Title: putative sodium/potassium-transporting atpase subunit alpha, partial (A0A147BVM6) in Ixodes ricinus

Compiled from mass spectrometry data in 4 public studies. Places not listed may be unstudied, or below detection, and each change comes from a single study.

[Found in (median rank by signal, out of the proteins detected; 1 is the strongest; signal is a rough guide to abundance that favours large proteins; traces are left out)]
• midgut; no. 22 of 810 (4 studies, 15 to 150)

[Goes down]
• two days of feeding vs unfed — midgut of Ixodes ricinus nymphs — 4.7x (n=3)
• 3 days of feeding vs unfed — midgut of adult female Ixodes ricinus ticks — 2.8x (n=3)
• 5 days of feeding vs unfed — midgut of adult female Ixodes ricinus ticks — 4.8x (n=3)
• 4 days after detachment vs unfed — midgut of adult female Ixodes ricinus ticks — 16x (n=3)
• 6 days after detachment vs unfed — midgut of adult female Ixodes ricinus ticks — 55x (n=3)
• 11 days after detachment vs unfed — midgut of adult female Ixodes ricinus ticks — 9x (n=3)